# Aldh5a1 (Succinate-semialdehyde dehydrogenase, mitochondrial) in Rattus norvegicus

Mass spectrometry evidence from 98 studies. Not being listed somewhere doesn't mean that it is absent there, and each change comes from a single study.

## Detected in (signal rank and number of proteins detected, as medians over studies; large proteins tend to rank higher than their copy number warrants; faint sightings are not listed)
- lateral septum: #140 of 3800 (1 study)
- cerebellar white matter: #200 of 4900 (1 study)
- cerebellum molecular layer: #220 of 5100 (1 study)
- nucleus accumbens: #320 of 5900 (2 studies, 300 to 340)
- left ventricle: #310 of 5400 (1 study)
- medial amygdala: #310 of 4500 (1 study)
- hippocampus: #300 of 4000 (11 studies, middle half 280 to 480)
- frontal cortex: #410 of 5800 (2 studies, 280 to 540)
- right ventricle: #300 of 3200 (2 studies, 300 to 310)
- neurointermediate lobe of pituitary: #470 of 7400 (2 studies, 440 to 510)
- visual cortex: #240 of 1900 (1 study)
- neocortex: #320 of 3300 (1 study)
- heart ventricle: #290 of 2100 (1 study)
- spinal cord: #480 of 5500 (4 studies, 370 to 1100)
- heart left ventricle: #400 of 3300 (5 studies, 150 to 490)
- brain: #400 of 3100 (8 studies, middle half 280 to 500)
- spinal dorsal horn: #360 of 1700 (1 study)
- right atrium: #670 of 5700 (1 study)
- left atrium: #670 of 5600 (1 study)
- heart: #460 of 2100 (13 studies, middle half 360 to 530)
- trigeminal ganglion: #740 of 4800 (1 study)
- muscle: #420 of 1400 (1 study)
- cerebral cortex: #740 of 3900 (1 study)
- oligodendrocyte precursor cells: #690 of 3400 (1 study)
- retina: #320 of 690 (1 study)
- medial prefrontal cortex: #830 of 4500 (1 study)
- liver: #680 of 3000 (14 studies, middle half 590 to 820)
- plantaris muscle: #480 of 1100 (1 study)
- ependymal cells: #540 of 1100 (1 study)
- R28 cells: #1100 of 4200 (1 study)
- INS-1 cells: #1200 of 5000 (1 study)
- atrial cardiomyocytes: #1200 of 4400 (1 study)
- submandibular gland: #1200 of 4700 (1 study)
- cortical neurons: #1100 of 3300 (2 studies, 990 to 1100)
- primary hepatocytes: #910 of 2200 (1 study)
- cardiomyocytes: #1200 of 3500 (4 studies, 590 to 2000)
- cultured neuronal cells: #1700 of 6300 (1 study)
- cochlea: #990 of 2000 (1 study)
- skeletal muscle: #1300 of 2600 (2 studies, 1000 to 1600)
- kidney: #2100 of 6200 (4 studies, 1400 to 2500)
- kidney tubules: #2100 of 5900 (1 study)
- INS-1E cells: #2700 of 10000 (1 study)
- Sertoli cells: #1800 of 4400 (1 study)
- INS-1 832/13 cells: #1600 of 3200 (1 study)
- glomerulus: #2400 of 6200 (1 study)
- PC12 cells: #2100 of 3700 (2 studies, 2000 to 2100)
- spermatids: #2200 of 4200 (1 study)
- thymus: #2200 of 3800 (1 study)
- spermatocytes: #2300 of 4300 (1 study)
- primitive heart tube: #3100 of 7100 (1 study)
- heart primordium: #4200 of 7200 (1 study)
- testis: #3800 of 5600 (1 study)

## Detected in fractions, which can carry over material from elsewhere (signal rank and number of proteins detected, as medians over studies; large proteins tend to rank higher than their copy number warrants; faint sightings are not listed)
- frontal cortex, synaptosomes: #180 of 6700 (1 study)
- hippocampus, synaptoneurosomes: #180 of 3800 (1 study)
- hippocampus, synaptosomes: #150 of 2100 (1 study)
- striatum, membranes: #180 of 2400 (1 study)
- prefrontal cortex, cytosol: #130 of 1200 (2 studies)
- prefrontal cortex, synaptosomes: #240 of 1800 (1 study)
- prefrontal cortex, synaptosol: #200 of 850 (1 study)
- prefrontal cortex, non-synaptic mitochondria: #260 of 960 (1 study)
- right ventricle, mitochondria: #450 of 2500 (1 study)
- cultured neurons, membranes: #470 of 2300 (1 study)
- INS-1E cells, membranes: #1900 of 9300 (1 study)

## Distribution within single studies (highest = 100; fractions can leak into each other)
- right ventricle 100, left ventricle 95, right atrium 29, left atrium 28
- brain 100, heart 77, liver 60, skeletal muscle 22, down to testis 4
- skeletal muscle 100, kidney 58, testis 28, lung 21
- brain 100, liver 49, kidney 13, testis 10
- fractions of INS-1E cells: membranes 100, whole 70, nucleus 21, cytoplasm 3

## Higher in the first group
- angiotumoroid (tumor cells plus microvascular fragments) vs microvascular fragment spheroid — angiotumoroids of primary rat breast tumor cells co-cultured with adipose-derived microvascular fragments in low-attachment culture vs spheroids of rat adipose-derived microvascular fragments grown in low-attachment culture — 2.9-fold (n=4)

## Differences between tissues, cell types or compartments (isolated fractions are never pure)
- brain vs liver — Rattus norvegicus — 1.9-fold higher (n=3)
- cardiac fibroblasts vs cardiomyocytes — Rattus norvegicus — quantified only in cardiomyocytes (n=3)
- cytoplasm vs total lysate — Rattus norvegicus INS-1E cells — 30-fold lower (n=3)
- nucleus vs total lysate — Rattus norvegicus INS-1E cells — 3.4-fold lower (n=3)
- kidney vs liver — Rattus norvegicus — 3.9-fold lower (n=3)
- left atrium vs left ventricle — heart tissue of rats — 3.4-fold lower (n=3)
- lung vs kidney — Rattus norvegicus — 2.7-fold lower (n=4)
- skeletal muscle vs liver, both fresh frozen — Rattus norvegicus — 2.2-fold higher (n=4)
- right atrium vs right ventricle — heart tissue of rats — 3.4-fold lower (n=3)
- skeletal muscle vs heart — Rattus norvegicus — 3-fold lower (n=8, technical repeats)
- leg muscle vs kidney — Rattus norvegicus — 1.8-fold higher (n=4)
- testis vs kidney — Rattus norvegicus — 2-fold lower (n=4)
- testis vs liver — Rattus norvegicus — 4.7-fold lower (n=3)